== Ppil6, Probable inactive peptidyl-prolyl cis-trans isomerase-like 6 in Mus musculus [Q9D6D8] ==

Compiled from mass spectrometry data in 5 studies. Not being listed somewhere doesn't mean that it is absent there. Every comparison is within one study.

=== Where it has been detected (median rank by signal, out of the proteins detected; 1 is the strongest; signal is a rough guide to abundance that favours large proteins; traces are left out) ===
- sperm | no. 2100 of 4600 (2 studies, 2000 to 2200)
- lung | no. 3900 of 8000 (2 studies, 2000 to 5700)

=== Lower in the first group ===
- sorted male germ cells from mouse testis; early diplotene vs late pachytene spermatocytes: quantified only in Late pachytene (n=3)